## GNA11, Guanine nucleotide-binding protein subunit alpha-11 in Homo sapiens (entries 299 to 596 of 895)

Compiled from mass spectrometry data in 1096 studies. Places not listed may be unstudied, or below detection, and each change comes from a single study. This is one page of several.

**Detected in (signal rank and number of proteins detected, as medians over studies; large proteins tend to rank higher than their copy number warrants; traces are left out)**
• HCCLM3 cells  no. 1700 of 5800 (1 study)
• MIA PaCa-2 cells  no. 1700 of 5600 (8 studies, middle half 1100 to 2000)
• JHOC-5 cells  no. 1900 of 6900 (2 studies, 1500 to 2200)
• astrocytes (Homo sapiens with Severe acute respiratory syndrome coronavirus 2)  no. 1700 of 5600 (1 study)
• fibroblasts (Homo sapiens with Human betaherpesvirus 5)  no. 1900 of 6900 (1 study)
• PeTa cells  no. 1400 of 3700 (1 study)
• maternal-fetal contact region  no. 790 of 1200 (1 study)
• uterine fluid  no. 1100 of 2400 (1 study)
• C-28/I2 cells  no. 1400 of 3800 (1 study)
• glioblastoma stem cells  no. 1200 of 2900 (2 studies, 570 to 1900)
• ovarian tumor  no. 1900 of 7300 (3 studies, 1300 to 2200)
• SW480 cells  no. 1900 of 6900 (7 studies, 1500 to 5500)
• HEK293 Flp-In cells  no. 2100 of 8400 (1 study)
• ascending colon  no. 1100 of 2300 (1 study)
• PC-3 cells  no. 1700 of 5800 (10 studies, middle half 1500 to 2400)
• GP2d cells  no. 1800 of 6200 (1 study)
• SK-MEL-147 cells  no. 2100 of 8000 (1 study)
• H1975 cells  no. 1300 of 3000 (1 study)
• foreskin fibroblasts  no. 1300 of 3000 (3 studies, 930 to 1700)
• SNU-423 cells  no. 1900 of 6600 (1 study)
• skin  no. 1400 of 3400 (9 studies, middle half 1300 to 1600)
• esophagus  no. 1800 of 5800 (3 studies, 790 to 2800)
• skeletal muscle  no. 1300 of 3200 (7 studies, 830 to 3000)
• ReN-derived astrocytes  no. 1100 of 2300 (1 study)
• HepG2 cells  no. 1800 of 6200 (19 studies, middle half 1700 to 2100)
• MNT-1 cells  no. 1800 of 5800 (2 studies, 1600 to 1900)
• kidney tubulointerstitium  no. 1900 of 6800 (1 study)
• cardiac organoids  no. 1700 of 5200 (2 studies, 1300 to 2100)
• Caco-2 cells  no. 1600 of 4900 (4 studies, 730 to 3200)
• SK-MEL-28 cells  no. 2000 of 7000 (2 studies, 1600 to 2300)
• bone marrow stromal stem cells  no. 1400 of 3700 (1 study)
• trophectoderm stem cells  no. 1300 of 3000 (1 study)
• kidney cortex  no. 1600 of 4600 (2 studies, 1400 to 1900)
• telencephalic organoids  no. 1800 of 5900 (1 study)
• type 2 skeletal muscle fibers  no. 1000 of 1900 (1 study)
• HepAD38 cells  no. 1600 of 4400 (1 study)
• iPSC-derived cardiomyocytes  no. 1900 of 6000 (7 studies, 1200 to 3300)
• Ewing sarcoma xenograft tumors (Homo sapiens with Mus musculus)  no. 1800 of 5600 (1 study)
• 1321N1 cells  no. 2500 of 11000 (1 study)
• cervical squamous cell carcinoma cells  no. 1900 of 6300 (1 study)
• DKFZ-BT40 cells  no. 1800 of 5600 (1 study)
• AGS cells  no. 1800 of 5300 (3 studies, 1600 to 1800)
• mural thrombus  no. 1000 of 1700 (1 study)
• prostate cancer organoids  no. 2000 of 7100 (1 study)
• sperm  no. 1600 of 4500 (6 studies, 640 to 2400)
• NB1 cells  no. 2200 of 8300 (2 studies, 1300 to 3200)
• myospheres  no. 1200 of 2500 (1 study)
• iPSC-derived dopaminergic neurons  no. 2300 of 8800 (1 study)
• lung airway cells  no. 950 of 1500 (1 study)
• glioblastoma tumor  no. 1400 of 3100 (1 study)
• colorectal tumor  no. 1600 of 4000 (5 studies, 830 to 2100)
• retina  no. 1600 of 4100 (2 studies, 840 to 2300)
• SCaBER cells  no. 1800 of 5400 (1 study)
• Calu-3 cells (Homo sapiens with Severe acute respiratory syndrome coronavirus 2)  no. 2100 of 7400 (4 studies, 1700 to 3300)
• renal proximal tubular epithelial cells (Homo sapiens with BK polyomavirus)  no. 2100 of 7500 (1 study)
• renal proximal tubular epithelial cells  no. 2100 of 7500 (1 study)
• RPTEC/TERT1 cells  no. 1600 of 4000 (1 study)
• kidney  no. 1400 of 3200 (7 studies, 960 to 3300)
• prostate cancer cells  no. 2300 of 8400 (2 studies, 1900 to 2700)
• H4 cells  no. 1800 of 5100 (1 study)
• U2OS cells  no. 2000 of 6500 (14 studies, middle half 1700 to 2400)
• RD cells (Homo sapiens with Enterovirus A71)  no. 1300 of 2600 (1 study)
• hippocampus  no. 1700 of 4500 (4 studies, 1100 to 2300)
• podocytes  no. 1300 of 2900 (1 study)
• hTERT RPE-1 cells  no. 2100 of 7100 (3 studies, 1900 to 2700)
• coronary artery smooth muscle cells  no. 1500 of 3600 (2 studies, 1400 to 1600)
• MDA-MB-468 cells  no. 2100 of 6700 (3 studies, 1800 to 4000)
• LS1034 cells  no. 2200 of 7900 (1 study)
• iPSC-derived neural cells  no. 2300 of 8300 (1 study)
• HCT-15 cells  no. 1900 of 5900 (2 studies, 1200 to 2700)
• SCC61 cells  no. 1500 of 3300 (1 study)
• medulla oblongata  no. 1400 of 2900 (1 study)
• motor cortex  no. 1400 of 3000 (1 study)
• neural stem cells  no. 2300 of 8400 (2 studies, 1700 to 2900)
• A375 cells  no. 2000 of 5900 (12 studies, middle half 1700 to 2400)
• myocardium  no. 1400 of 2800 (1 study)
• type 1 skeletal muscle fibers  no. 1100 of 1900 (1 study)
• hepatic progenitor cells  no. 1500 of 3400 (1 study)
• honeycomb cyst airway  no. 1500 of 3500 (1 study)
• patient-derived glioblastoma cells  no. 1600 of 4100 (1 study)
• DLD-1 cells  no. 1900 of 5600 (6 studies, 1600 to 3000)
• SW1710 cells  no. 1300 of 2500 (1 study)
• GSC456 glioblastoma stem cells  no. 2200 of 7000 (1 study)
• HCT116 cells  no. 2000 of 5700 (28 studies, middle half 1400 to 2300)
• pericytes  no. 2100 of 6500 (1 study)
• mature scar  no. 980 of 1400 (1 study)
• MKL-1 cells (Homo sapiens with Merkel cell polyomavirus)  no. 1600 of 3900 (1 study)
• differentiated neurons  no. 1500 of 3200 (1 study)
• Huh7 cells (Homo sapiens with MERS coronavirus)  no. 2200 of 6900 (1 study)
• Jurkat cells  no. 2400 of 8400 (3 studies, 1800 to 3000)
• Flp-In 293 cells  no. 2300 of 7700 (1 study)
• small airway  no. 1400 of 2600 (1 study)
• cortical plate  no. 1300 of 2600 (1 study)
• CD4+ T cells  no. 2300 of 7700 (1 study)
• cortical neurons  no. 1200 of 2200 (1 study)
• patient-derived tumoroids  no. 2200 of 6600 (1 study)
• keratinocytes  no. 1700 of 4100 (6 studies, 1100 to 2000)
• primary hepatocytes  no. 2000 of 5400 (2 studies, 1800 to 2100)
• Ishikawa cells  no. 2000 of 5400 (2 studies, 1500 to 2400)
• osteosarcoma cells  no. 2300 of 7100 (1 study)
• CHME3 cells  no. 1700 of 3800 (1 study)
• Huh7 cells (Homo sapiens with SARS coronavirus)  no. 2200 of 6500 (1 study)
• HT-1080 cells  no. 1900 of 5000 (5 studies, 1900 to 2800)
• BT12 cells  no. 1300 of 2400 (1 study)
• HEK293T cells  no. 2100 of 6200 (29 studies, middle half 1700 to 2600)
• 293T cells  no. 2000 of 5400 (2 studies, 1600 to 2400)
• colon organoids  no. 2000 of 5400 (2 studies, 1900 to 2100)
• CaOV3 cells  no. 1900 of 5000 (1 study)
• myotubes  no. 1400 of 2500 (3 studies, 670 to 1400)
• teratoma  no. 1600 of 3400 (1 study)
• SW620 cells  no. 2300 of 6800 (3 studies, 2000 to 5300)
• HPNE cells  no. 1900 of 4900 (1 study)
• liver  no. 1900 of 4800 (17 studies, middle half 1500 to 2200)
• SK-N-BE(2)-C cells  no. 1900 of 4700 (1 study)
• A431 cells  no. 2500 of 8000 (2 studies, 2000 to 2900)
• 293T cells (Homo sapiens with Severe acute respiratory syndrome coronavirus 2)  no. 2400 of 7600 (1 study)
• A549 cells (Homo sapiens with Severe acute respiratory syndrome coronavirus 2)  no. 2000 of 5200 (2 studies, 1800 to 2200)
• meninges  no. 1500 of 2800 (2 studies, 1400 to 1600)
• ES-2 cells  no. 1900 of 4800 (1 study)
• gastric cancer cell lines  no. 2400 of 7500 (1 study)
• KURAMOCHI cells  no. 2000 of 5100 (1 study)
• ventricular zone  no. 1400 of 2600 (1 study)
• Hs 578T cells  no. 2100 of 5600 (2 studies, 1500 to 2700)
• CuFi-5 cells  no. 1700 of 3700 (1 study)
• Capan-2 cells  no. 2000 of 4900 (1 study)
• pancreatic tumor stroma  no. 1200 of 1900 (1 study)
• 786-O cells  no. 1100 of 1600 (1 study)
• SK-MEL-2 cells  no. 2300 of 6600 (1 study)
• SW48 cells  no. 1600 of 3400 (1 study)
• pleura  no. 2100 of 5500 (1 study)
• intestine  no. 1400 of 2400 (2 studies, 1000 to 1700)
• Caki-1 cells  no. 1300 of 2200 (1 study)
• SK-N-SH cells  no. 1600 of 3300 (1 study)
• IGROV1 cells  no. 2000 of 5200 (1 study)
• HFF cells infected with parasites (Toxoplasma gondii with Homo sapiens)  no. 1800 of 4000 (1 study)
• C3A cells  no. 1700 of 3400 (1 study)
• cytotrophoblast progenitor cells  no. 1500 of 2900 (1 study)
• HT-29 cells  no. 2500 of 7500 (5 studies, 2000 to 2600)
• SiHa cells (Homo sapiens with Human papillomavirus type 16)  no. 1800 of 3900 (1 study)
• skin tumor  no. 2300 of 6500 (1 study)
• RPE1 cells  no. 2000 of 4600 (3 studies, 1800 to 2500)
• induced pluripotent stem cells  no. 2500 of 7700 (13 studies, middle half 2300 to 3200)
• tumor pericytes  no. 2200 of 5600 (1 study)
• AsPC-1 cells  no. 2100 of 5300 (2 studies, 2100 to 2200)
• LUHMES cells  no. 2000 of 4700 (2 studies, 1900 to 2100)
• low-grade serous ovarian carcinoma cell lines  no. 2100 of 5500 (1 study)
• pancreatic stroma  no. 1300 of 2000 (1 study)
• A549 cells (Homo sapiens with Influenza A virus)  no. 2500 of 7100 (4 studies, 2000 to 2700)
• HUVEC-CS cells  no. 2300 of 5900 (1 study)
• RKO cells  no. 2200 of 5600 (8 studies, middle half 2100 to 2700)
• lung tumor  no. 2100 of 4700 (5 studies, 1000 to 2300)
• Flp-In T-REx 293 cells  no. 2700 of 8300 (1 study)
• SK-N-SH cells (Homo sapiens with West Nile virus)  no. 1700 of 3200 (1 study)
• A549 cells  no. 2500 of 6700 (22 studies, middle half 1900 to 2700)
• LS174T cells  no. 2100 of 4700 (2 studies, 2000 to 2100)
• VCaP cells  no. 2400 of 6300 (2 studies, 2300 to 2500)
• OE19 cells  no. 1700 of 3200 (1 study)
• head and neck squamous cell carcinoma tumor  no. 2900 of 9200 (1 study)
• RT-112 cells  no. 1500 of 2600 (1 study)
• hepatocytes  no. 2000 of 4500 (5 studies, 1900 to 2200)
• Panc-1 cells  no. 2500 of 6600 (5 studies, 1500 to 2900)
• giant cell tumor of bone cells  no. 2600 of 7000 (1 study)
• Caco-2 cells (Homo sapiens with Severe acute respiratory syndrome coronavirus 2)  no. 2200 of 5200 (3 studies, 1900 to 3200)
• HFF-1 cells (Homo sapiens with Monkeypox virus)  no. 1700 of 3000 (1 study)
• Calu-3 cells  no. 2600 of 7400 (2 studies, 2200 to 3100)
• BT-20 cells  no. 2800 of 8100 (1 study)
• A549 cells (Homo sapiens with Simian adenovirus Y25 with Severe acute respiratory syndrome coronavirus 2)  no. 2500 of 6400 (1 study)
• SNU-C5 cells (Homo sapiens with Escherichia coli)  no. 2900 of 9100 (1 study)
• MCF7 cells  no. 2400 of 6100 (18 studies, middle half 2000 to 2500)
• HAP1 cells  no. 2600 of 7100 (10 studies, middle half 1800 to 2900)
• A549 cells (Homo sapiens with Influenza B virus)  no. 2300 of 5300 (1 study)
• monocyte-derived macrophages  no. 2400 of 5900 (3 studies, 1700 to 3600)
• NBL-S cells  no. 1900 of 3900 (1 study)
• melanoma  no. 2700 of 7300 (3 studies, 1800 to 3800)
• BLM cells  no. 2800 of 7700 (1 study)
• H4 neuroglioma cells  no. 1900 of 3500 (1 study)
• SQ20B cells  no. 1800 of 3200 (1 study)
• IMR-32 cells  no. 1800 of 3200 (1 study)
• tear fluid  no. 1800 of 3100 (4 studies, 1000 to 2200)
• 2102Ep cells  no. 1800 of 3200 (1 study)
• HBEC3-KT cells  no. 2200 of 4600 (1 study)
• exocrine pancreas parenchyma  no. 1600 of 2500 (1 study)
• low-grade serous ovarian cancer cells  no. 1900 of 3400 (1 study)
• fibroblasts (Homo sapiens with Murine respirovirus)  no. 2700 of 7300 (1 study)
• pancreatic cancer cells  no. 2700 of 7000 (2 studies, 1500 to 3900)
• A2780 cells  no. 2800 of 7300 (3 studies, 2100 to 3000)
• NCI-H2030 cells  no. 2400 of 5600 (2 studies, 2100 to 2800)
• A-498 cells  no. 2800 of 7400 (1 study)
• melanoma tumor  no. 1700 of 2700 (1 study)
• mesenchymal stem cells  no. 2300 of 5100 (4 studies, 600 to 3900)
• embryonic stem cells  no. 2800 of 7200 (5 studies, 2500 to 4300)
• HPAC cells  no. 2600 of 6100 (1 study)
• limbal epithelial stem cells  no. 2100 of 4100 (1 study)
• pancreatic neuroendocrine neoplasm  no. 2700 of 7000 (1 study)
• SNU-C5 cells  no. 2900 of 8000 (1 study)
• HSC-6 cells  no. 1900 of 3200 (1 study)
• pancreatic tumor epithelium  no. 1900 of 3200 (1 study)
• QH cells  no. 2000 of 3500 (1 study)
• cartilage chondrocytes  no. 1800 of 3100 (1 study)
• ABC-1 cells  no. 1900 of 3300 (1 study)
• skeletal muscle fibers  no. 1700 of 2700 (2 studies, 1200 to 2200)
• SK-HEP-1 cells  no. 2000 of 3600 (1 study)
• neural progenitor cells  no. 2900 of 7300 (3 studies, 1700 to 3200)
• BT40 cells  no. 2300 of 4600 (1 study)
• dorsolateral prefrontal cortex  no. 1800 of 2800 (1 study)
• OV81.2 cells  no. 2800 of 7200 (1 study)
• Hep3B2.1-7 cells  no. 2700 of 6600 (1 study)
• 143B cells  no. 2300 of 4500 (1 study)
• KM12L4a cells  no. 2500 of 5600 (1 study)
• metastatic pancreatic ductal adenocarcinoma tumor  no. 2800 of 7000 (1 study)
• pancreatic ductal adenocarcinoma xenograft (Homo sapiens with Mus musculus)  no. 1800 of 2800 (1 study)
• ovarian carcinoma  no. 2200 of 4400 (1 study)
• N/TERT keratinocytes  no. 2300 of 4700 (1 study)
• LS180 cells  no. 3500 of 11000 (1 study)
• urothelial cells  no. 2900 of 7500 (1 study)
• soleus muscle  no. 2300 of 4700 (2 studies, 2000 to 2600)
• mesangial cells  no. 2800 of 6800 (1 study)
• endometrium  no. 2200 of 4000 (1 study)
• pericytes (Homo sapiens with Human immunodeficiency virus 1 with Severe acute respiratory syndrome coronavirus 2)  no. 2800 of 6500 (1 study)
• urothelial cells (Homo sapiens with BK polyomavirus)  no. 3000 of 7500 (1 study)
• 3D bone model  no. 2000 of 3300 (1 study)
• RERF-LC-KJ cells  no. 2000 of 3300 (1 study)
• germinal vesicle oocytes  no. 2700 of 6000 (1 study)
• 1BR3-hTERT cells  no. 3000 of 7400 (1 study)
• HEK293T cells (Homo sapiens with Severe acute respiratory syndrome coronavirus 2)  no. 2500 of 5200 (1 study)
• SF188 cells  no. 1800 of 2800 (1 study)
• LN-229 cells  no. 1900 of 2900 (1 study)
• stem cell-derived cardiomyocyte aggregates  no. 2200 of 4000 (1 study)
• SK-N-SH cells (Homo sapiens with Japanese encephalitis virus)  no. 2000 of 3200 (1 study)
• H226 cells  no. 2000 of 3100 (1 study)
• colon cancer cells  no. 2800 of 6100 (1 study)
• D283 Med cells  no. 3500 of 9600 (1 study)
• ERα-CALUX cells  no. 2500 of 4700 (1 study)
• colorectal cancer organoids  no. 2900 of 6300 (2 studies, 2700 to 3100)
• OVCAR-8 cells  no. 2800 of 6000 (1 study)
• diffuse intrinsic pontine glioma cells  no. 2100 of 3300 (1 study)
• trophoblast stem cells  no. 2600 of 5200 (2 studies, 2600 to 2700)
• leukemic stem/progenitor cells  no. 3200 of 7800 (1 study)
• mobilized peripheral blood CD34+ cells  no. 3300 of 8300 (1 study)
• ovarian clear cell carcinoma cells  no. 2800 of 6100 (1 study)
• pericytes (Homo sapiens with Severe acute respiratory syndrome coronavirus 2)  no. 2900 of 6500 (1 study)
• feces (microbial community with Homo sapiens)  no. 2000 of 3000 (1 study)
• A549-ACE2 cells (Homo sapiens with Severe acute respiratory syndrome-related coronavirus)  no. 2800 of 5700 (1 study)
• KYSE-270 cells  no. 3400 of 8300 (1 study)
• A1847 cells  no. 2500 of 4400 (1 study)
• MEL202 R625G-DEG cells  no. 3300 of 7900 (1 study)
• A549-ACE2 cells  no. 2800 of 5700 (3 studies, 2300 to 2800)
• UM-UC-3 cells  no. 2700 of 5200 (1 study)
• intracellular in epithelial cells (Pseudomonas aeruginosa with Homo sapiens)  no. 2400 of 4200 (1 study)
• HPAF-II cells  no. 2600 of 4900 (1 study)
• MCF7-TR cells  no. 2100 of 3100 (1 study)
• iPSC-derived midbrain progenitor cells  no. 3100 of 6700 (1 study)
• double-positive cells  no. 2900 of 5800 (1 study)
• neurons  no. 2900 of 5800 (1 study)
• hepatocyte spheroids  no. 2200 of 3400 (2 studies, 2100 to 2300)
• K029A cells  no. 3100 of 6600 (1 study)
• JSQ-3 cells  no. 2200 of 3300 (1 study)
• EBC-1 cells  no. 3200 of 7100 (1 study)
• BxPC-3 cells  no. 2200 of 3400 (2 studies)
• SW1990 cells  no. 3200 of 7000 (1 study)
• iPSC-derived neuronal cells  no. 3300 of 7600 (1 study)
• NCI-H838 cells  no. 2200 of 3100 (1 study)
• SCC-25 cells  no. 2200 of 3300 (1 study)
• Huh7 xenograft tumor (Homo sapiens with Mus musculus)  no. 2600 of 4400 (1 study)
• A549-ACE2 cells (Homo sapiens with Severe acute respiratory syndrome coronavirus 2)  no. 3000 of 5700 (3 studies, 2300 to 3000)
• bronchial epithelial cells  no. 2900 of 5500 (1 study)
• NIH:OVCAR-3 cells  no. 2800 of 4900 (1 study)
• K562 cells  no. 3300 of 6900 (15 studies, middle half 2800 to 3700)
• HFFF-TERT fibroblasts (Homo sapiens with Vaccinia virus)  no. 3300 of 6900 (2 studies, 3100 to 3500)
• bronchial epithelial cells (Homo sapiens with Severe acute respiratory syndrome-related coronavirus)  no. 2900 of 5400 (1 study)
• TIG-3 cells  no. 3300 of 6700 (1 study)
• bronchial epithelial cells (Homo sapiens with Severe acute respiratory syndrome coronavirus 2)  no. 2900 of 5400 (1 study)
• synovial membrane  no. 3400 of 7000 (1 study)
• embryoid bodies  no. 3400 of 7200 (1 study)
• iPSC-derived retinal pigment epithelium  no. 3500 of 7600 (1 study)
• tumor  no. 3200 of 6200 (1 study)
• iPSC-derived cardiac cells  no. 3400 of 6800 (1 study)
• SEM cells  no. 3700 of 8100 (1 study)
• OVSAHO cells  no. 2900 of 5000 (1 study)
• MEG-01 cells  no. 3500 of 7300 (2 studies, 2700 to 4400)
• SK-MEL-239 cells  no. 2900 of 4700 (1 study)
• LM3 cells  no. 3100 of 5300 (1 study)
• pancreatic duct-like organoids  no. 3000 of 5200 (2 studies, 2300 to 3800)
• SCC13 cells  no. 2800 of 4400 (1 study)
• HFFF-TERT fibroblasts  no. 3500 of 6900 (2 studies, 3300 to 3800)
• cancer cell lines  no. 3500 of 6600 (1 study)
• HLE-B3 cells  no. 2900 of 4600 (1 study)
• T47D cells  no. 3400 of 6200 (2 studies, 3100 to 3800)
• stem cell-derived islets  no. 3000 of 4700 (1 study)
• HFFF2 cells (Homo sapiens with Human betaherpesvirus 5)  no. 3600 of 6800 (1 study)
• luminal progenitor cells  no. 3300 of 5800 (1 study)
• H9 embryonic stem cells  no. 3000 of 4600 (1 study)
• iPSC-derived macrophages  no. 3500 of 6400 (2 studies, 1400 to 5700)
• fibroblasts (Homo sapiens with human cytomegalovirus)  no. 3600 of 6600 (1 study)
• HMy2.C1R cells  no. 3900 of 7700 (1 study)
• OCI-AML3 cells  no. 3000 of 4300 (1 study)
• 2-cell embryo  no. 3500 of 6100 (1 study)
• HaCaT cells (Homo sapiens with Human alphaherpesvirus 1)  no. 3500 of 5800 (1 study)